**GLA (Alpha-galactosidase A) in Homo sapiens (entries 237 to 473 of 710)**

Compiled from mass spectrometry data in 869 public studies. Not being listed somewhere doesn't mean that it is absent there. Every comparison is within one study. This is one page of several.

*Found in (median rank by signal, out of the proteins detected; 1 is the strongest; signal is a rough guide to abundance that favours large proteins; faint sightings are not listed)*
colon mucosa — #2500 of 4900 (1 study)
melanoma — #3100 of 7300 (3 studies, 2000 to 3600)
BT-549 cells — #3000 of 7000 (3 studies, 2200 to 5000)
kidney endothelial cells — #3300 of 8500 (1 study)
pelvis bone marrow — #2700 of 5500 (1 study)
urothelial tumor cells — #2200 of 3700 (1 study)
sonicate fluid — #1900 of 2700 (1 study)
IGROV1 cells — #2600 of 5200 (1 study)
CD8+ CAR-T cells — #2900 of 6400 (1 study)
pancreatic tumor — #3300 of 8200 (2 studies, 2800 to 3800)
blood outgrowth endothelial cells — #3300 of 8300 (1 study)
SW480 cells — #3000 of 6900 (7 studies, 1800 to 4300)
peripheral blood mononuclear cells — #2800 of 6100 (2 studies, 2700 to 3000)
glioblastoma cells — #3000 of 6800 (4 studies, 1300 to 4100)
brainstem organoids — #2000 of 3000 (1 study)
MDA-MB-468 cells — #2900 of 6200 (4 studies, 1900 to 3400)
iPSC-derived cardiomyocyte differentiation culture — #2400 of 4400 (1 study)
JJN-3 cells — #3400 of 8400 (1 study)
oral squamous cell carcinoma — #2500 of 4600 (1 study)
U2OS cells — #3000 of 6400 (13 studies, middle half 2200 to 3500)
occipital artery — #2400 of 4200 (1 study)
dermal fibroblasts — #2800 of 5800 (5 studies, 2200 to 3600)
HL-60 cells — #2800 of 5500 (4 studies, 1900 to 3200)
HT-29 cells — #3400 of 8300 (4 studies, 3200 to 3900)
SNU-C5 cells — #3300 of 8000 (1 study)
SNU-C5 cells (Homo sapiens with Escherichia coli) — #3500 of 9100 (1 study)
MelJuSo cells — #3000 of 6700 (1 study)
cancer cell lines — #3100 of 6900 (2 studies, 2500 to 3600)
iPSC-derived retinal pigment epithelium — #3200 of 7600 (1 study)
organotypic epidermis — #3000 of 6700 (1 study)
Panc-1 cells — #3000 of 6600 (5 studies, 2500 to 3300)
Huh7 cells — #3200 of 7500 (8 studies, middle half 2300 to 5000)
PLB-985 cells — #2900 of 5900 (1 study)
iPSC-derived podocytes — #2200 of 3400 (1 study)
A-498 cells — #3200 of 7400 (1 study)
MEG-01 cells — #3200 of 7300 (2 studies, 3000 to 3400)
kidney tubules — #2700 of 5000 (1 study)
hepatic progenitor cells — #2200 of 3400 (1 study)
Burkitt lymphoma tumor — #2600 of 4900 (1 study)
keratinocytes — #2500 of 4300 (1 study)
SK-N-BE(2)-C cells — #2600 of 4700 (1 study)
temporal artery — #2500 of 4200 (1 study)
BxPC-3 cells — #2200 of 3400 (1 study)
metastatic pancreatic ductal adenocarcinoma tumor — #3200 of 7000 (1 study)
diffuse intrinsic pontine glioma cells — #2300 of 3800 (1 study)
liver endothelial cells — #3500 of 8400 (1 study)
synovial fibroblasts — #2900 of 6000 (1 study)
HEK293A cells — #2500 of 4400 (1 study)
GP2d cells — #3000 of 6200 (1 study)
skin fibroblasts — #2900 of 5700 (3 studies, 1700 to 4800)
EBC-1 cells — #2700 of 5000 (2 studies, 1700 to 3700)
intestinal organoid monolayers (Homo sapiens with microbial community) — #3100 of 6300 (1 study)
liver — #2800 of 5200 (10 studies, middle half 2300 to 3200)
AC16 cells — #3100 of 6500 (2 studies, 2800 to 3400)
DKFZ-BT66 cells — #2900 of 5700 (1 study)
bronchial epithelial cells — #2600 of 4600 (2 studies, 2100 to 3100)
MIA PaCa-2 cells — #3000 of 6100 (8 studies, middle half 2400 to 3200)
ME-1 cells — #3000 of 5800 (1 study)
RS4;11 cells — #3000 of 5800 (1 study)
Jurkat cells — #3200 of 6800 (11 studies, middle half 3000 to 3500)
U251 cells — #3200 of 6600 (2 studies, 2700 to 3700)
acute myeloid leukemia cells — #2600 of 4300 (1 study)
neural progenitor cells — #3400 of 7500 (2 studies, 2500 to 4400)
DU145 cells — #3100 of 6200 (2 studies, 2200 to 4100)
LPS141 cells — #3600 of 8200 (1 study)
HPNE cells — #2800 of 4900 (1 study)
HGEK-16 gingival keratinocytes (Homo sapiens with Aggregatibacter aphrophilus) — #2300 of 3300 (1 study)
synovial membrane — #3300 of 7000 (1 study)
leukemic stem/progenitor cells — #3500 of 7800 (1 study)
urothelial tumoroids — #2500 of 3800 (1 study)
brain endothelial cells — #3700 of 8500 (1 study)
patient-derived tumoroids — #3300 of 6600 (1 study)
CD4+ T cells — #3500 of 7700 (2 studies, 3400 to 3700)
gastric cancer cell lines — #3500 of 7500 (1 study)
foreskin fibroblasts — #3400 of 7200 (1 study)
BT-20 cells — #3100 of 6000 (2 studies, 2700 to 3500)
iPSC-derived cardiomyocytes — #3300 of 6500 (3 studies, 910 to 4100)
articular chondrocytes — #3500 of 7200 (1 study)
NCI-H1975 cells — #3600 of 7900 (1 study)
HUVEC — #3500 of 7500 (4 studies, 2500 to 3800)
coronary artery smooth muscle cells — #2500 of 3800 (1 study)
HepG2 cells — #3400 of 7000 (14 studies, middle half 3000 to 4600)
NIH:OVCAR-3 cells — #2900 of 4900 (1 study)
A549 cells (Homo sapiens with Influenza B virus) — #3000 of 5300 (1 study)
cholangiocytes — #3600 of 7500 (1 study)
SEM cells — #3700 of 8100 (1 study)
head and neck squamous cell carcinoma tumor — #4000 of 9200 (1 study)
proximal tubular epithelial cells — #3300 of 6400 (1 study)
A549-hACE2 cells — #3400 of 6700 (1 study)
A673 cells — #3200 of 5900 (2 studies, 2900 to 3500)
heart — #2700 of 4200 (1 study)
LNCaP AI cells — #3400 of 6700 (1 study)
Calu-3 cells — #3600 of 7400 (2 studies, 2400 to 4800)
cardiac fibroblasts — #2600 of 3900 (1 study)
neural stem cells — #3800 of 8400 (2 studies, 3700 to 4000)
A549-hACE2 cells (Homo sapiens with Severe acute respiratory syndrome coronavirus 2) — #3400 of 6700 (1 study)
primary hepatocytes — #3100 of 5400 (2 studies, 2800 to 3400)
carotid atherosclerotic plaque — #2800 of 4400 (1 study)
pluripotent stem cells — #3200 of 5600 (1 study)
SK-OV-3 cells — #2600 of 3900 (1 study)
skin organoid epidermis — #3600 of 7100 (1 study)
BT-474 cells — #3200 of 5800 (4 studies, 2100 to 3800)
HSMM-C3 cells — #2700 of 4100 (1 study)
K562 cells — #3700 of 7400 (12 studies, middle half 2800 to 4800)
HMy2.C1R cells — #3800 of 7700 (1 study)
22Rv1 cells — #3200 of 5600 (6 studies, 1800 to 3900)
RH36 cells — #2800 of 4300 (1 study)
MDA-MB-231 cells — #3400 of 6400 (13 studies, middle half 2700 to 4000)
SU.86.86 cells — #3800 of 7900 (1 study)
mesangial cells — #3500 of 6800 (1 study)
HMC3 cells — #3900 of 8100 (2 studies, 3000 to 4700)
iPSC-derived astrocytes — #3600 of 6900 (3 studies, 2000 to 4600)
HLE-B3 cells — #2900 of 4600 (1 study)
AMO-1 cells — #3100 of 5300 (1 study)
MOLT-4 cells — #3200 of 5600 (2 studies, 3000 to 3400)
OCI-Ly1 cells — #3800 of 7900 (1 study)
dermal lymphatic endothelial cells — #2900 of 4600 (1 study)
anterior lens capsule — #3200 of 5500 (1 study)
HFFF-TERT fibroblasts — #3600 of 6900 (2 studies, 3300 to 3900)
trophectoderm-like cells — #4000 of 8600 (1 study)
HFF-1 cells (Homo sapiens with Human betaherpesvirus 5) — #3100 of 5100 (1 study)
Caco-2 cells (Homo sapiens with Severe acute respiratory syndrome coronavirus 2) — #3500 of 6300 (2 studies, 3400 to 3500)
HaCaT cells — #3700 of 7100 (4 studies, 2400 to 5200)
SK-BR-3 cells — #3300 of 5600 (1 study)
pleura — #3300 of 5500 (1 study)
HCT116 cells — #3500 of 6300 (19 studies, middle half 3200 to 3900)
bronchial epithelial cells (Homo sapiens with Severe acute respiratory syndrome coronavirus 2) — #3200 of 5400 (1 study)
SaOS-2 cells — #3700 of 7000 (1 study)
ERα-CALUX cells — #3000 of 4700 (1 study)
PSN1 cells — #4100 of 8900 (1 study)
SCaBER cells — #3200 of 5400 (1 study)
HUVEC-CS cells — #3400 of 5900 (1 study)
bone marrow mesenchymal stromal cells — #3100 of 4800 (2 studies, 2300 to 3800)
HaCaT cells (Homo sapiens with Human alphaherpesvirus 1) — #3400 of 5800 (1 study)
Calu-3 cells (Homo sapiens with Severe acute respiratory syndrome coronavirus 2) — #3800 of 7400 (3 studies, 2700 to 5000)
H460 cells — #3100 of 4800 (2 studies, 2000 to 4100)
AsPC-1 cells — #3600 of 6700 (1 study)
Ewing sarcoma xenograft tumors (Homo sapiens with Mus musculus) — #3300 of 5600 (1 study)
DAOY cells — #3700 of 7000 (1 study)
Ewing sarcoma cells — #3800 of 7300 (1 study)
QBI-293 cells — #3700 of 7000 (1 study)
A2780 cells — #3900 of 7600 (2 studies, 3200 to 4600)
Caco-2 cells — #3500 of 6000 (4 studies, 2300 to 3500)
induced neurons — #3900 of 7600 (3 studies, 2700 to 6000)
PNT1A cells — #3300 of 5300 (1 study)
CD34+ hematopoietic stem/progenitor cells — #3700 of 7000 (1 study)
pancreas — #3600 of 6400 (2 studies, 3500 to 3600)
Hep3B2.1-7 cells — #3700 of 6600 (1 study)
pancreatic stellate cells — #2900 of 4200 (1 study)
H4 cells — #3200 of 5100 (1 study)
AML blasts — #3400 of 5800 (2 studies, 2700 to 4100)
mobilized peripheral blood CD34+ cells — #4100 of 8300 (1 study)
colon cancer cells — #3500 of 6100 (1 study)
luminal progenitor cells — #3500 of 5800 (1 study)
colon organoids — #3800 of 6800 (1 study)
HPAC cells — #3600 of 6100 (1 study)
mesenchymal stem cells — #3800 of 6900 (2 studies, 3700 to 3900)
KG-1 cells — #3500 of 6000 (1 study)
RKO cells — #3700 of 6500 (4 studies, 2900 to 4000)
A375 cells — #3500 of 6000 (9 studies, middle half 3300 to 3700)
U-87 MG cells — #3900 of 7400 (3 studies, 1700 to 4600)
KM12L4a cells — #3400 of 5600 (1 study)
iPSC-derived endothelial cells — #3800 of 6700 (1 study)
HFFF-TERT fibroblasts (Homo sapiens with Vaccinia virus) — #3800 of 6900 (2 studies, 3700 to 3900)
enteroids — #3700 of 6300 (1 study)
kidney tubular epithelial cells — #4400 of 9200 (1 study)
iPSC-derived neuronal cells — #4000 of 7600 (1 study)
PC-3 cells — #3700 of 6400 (5 studies, 2700 to 5100)
medulloblastoma — #4000 of 7700 (2 studies, 3500 to 4600)
H441 cells — #4100 of 7700 (2 studies, 4000 to 4100)
SD-1 cells — #3500 of 5700 (1 study)
Huh7 cells (Homo sapiens with MERS coronavirus) — #3900 of 6900 (1 study)
HFFF2 cells (Homo sapiens with Human betaherpesvirus 5) — #3900 of 6800 (1 study)
tumor pericytes — #3500 of 5600 (1 study)
myocardium — #3700 of 6000 (1 study)
iPSC-derived neurons — #4000 of 6900 (5 studies, 1600 to 4100)
A549-ACE2 cells (Homo sapiens with Severe acute respiratory syndrome-related coronavirus) — #3600 of 5700 (1 study)
MDA-MB-231-LM2 cells — #3600 of 5600 (1 study)
pancreatic islets — #3600 of 5800 (2 studies, 3000 to 4300)
bronchial epithelial cells (Homo sapiens with Severe acute respiratory syndrome-related coronavirus) — #3500 of 5400 (1 study)
LS1034 cells — #4300 of 7900 (1 study)
brain organoids (Homo sapiens with Oropouche virus) — #3500 of 5200 (1 study)
placenta barrier model — #4100 of 7000 (1 study)
low-grade serous ovarian carcinoma cell lines — #3600 of 5500 (1 study)
CD4+ CAR-T cells — #3500 of 5100 (1 study)
KM12 cells — #3600 of 5500 (2 studies, 2700 to 4600)
right atrium — #3600 of 5200 (1 study)
SK-MEL-2 cells — #4000 of 6600 (1 study)
transplanted colon organoids — #4100 of 6700 (1 study)
JeKo-1 cells — #3700 of 5500 (1 study)
OE33 cells — #3700 of 5500 (1 study)
HEL92.1.7 cells — #3800 of 5800 (1 study)
ovarian tumor — #4300 of 7300 (3 studies, 2900 to 4500)
iPSC-derived neural cells — #4600 of 8300 (1 study)
RC-K8 cells — #4400 of 7800 (1 study)
intestinal epithelial cell monolayers — #3700 of 5500 (1 study)
SNU-423 cells — #4100 of 6600 (1 study)
SW1463 cells — #4700 of 8600 (1 study)
BJ-5ta cells — #4100 of 6400 (1 study)
colon goblet cells — #4200 of 6800 (1 study)
medulloblastoma tumor — #4700 of 8300 (1 study)
umbilical vein endothelial cells — #3800 of 5500 (2 studies, 3500 to 4100)
colorectal tumor — #4000 of 6100 (3 studies, 2300 to 4200)
pancreatic neuroendocrine neoplasm — #4300 of 7000 (1 study)
iPSC-derived myoblasts — #3900 of 5700 (1 study)
HFFF-TERT fibroblasts (Homo sapiens with human cytomegalovirus) — #3900 of 5800 (1 study)
A375R cells — #3900 of 5600 (1 study)
fibroblasts (Homo sapiens with Murine respirovirus) — #4500 of 7300 (1 study)
blastocyst — #4000 of 5800 (1 study)
OVCAR-8 cells — #4100 of 6000 (1 study)
urothelial cells — #4600 of 7500 (1 study)
AGS cells — #4300 of 6500 (2 studies, 3400 to 5200)
SKOV3-IP1 cells — #4200 of 6300 (1 study)
IMR-90 cells — #4700 of 7500 (1 study)
hepatic stellate cells — #4400 of 6400 (1 study)
COR-L24 cells — #5000 of 8500 (1 study)
urothelial cells (Homo sapiens with BK polyomavirus) — #4700 of 7500 (1 study)
renal proximal tubular epithelial cells — #4900 of 7500 (1 study)
iPSC-derived cardiac cells — #4600 of 6800 (1 study)
SW1990 cells — #4700 of 7000 (1 study)
endothelial colony forming cells — #5100 of 8300 (1 study)
MD55A3 cells — #4900 of 7700 (1 study)
SK-MEL-147 cells — #5100 of 8000 (1 study)
renal proximal tubular epithelial cells (Homo sapiens with BK polyomavirus) — #4900 of 7500 (1 study)
BLM cells — #5000 of 7700 (1 study)
osteosarcoma cells — #4800 of 7100 (1 study)
NCI-H1568 cells — #4900 of 7200 (1 study)
SK-N-BE(2) cells — #5000 of 7600 (1 study)
MFM223 and MDA-MB-231 cells — #4800 of 6900 (1 study)
LM2 cells — #5000 of 7400 (1 study)
T-ALL cells — #5000 of 7500 (1 study)
bone marrow mesenchymal stem cells — #4900 of 7100 (1 study)
iPSC-derived dopaminergic neurons — #5600 of 8800 (1 study)
Merkel cell carcinoma xenograft tumor (Homo sapiens with Mus musculus) — #6400 of 11000 (1 study)
1321N1 cells — #6500 of 11000 (1 study)
prefrontal cortex — #6000 of 8500 (1 study)

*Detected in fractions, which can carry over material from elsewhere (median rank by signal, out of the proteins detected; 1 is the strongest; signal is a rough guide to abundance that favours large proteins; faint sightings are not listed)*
HEK293T cells, lysosomes — #22 of 2700 (1 study)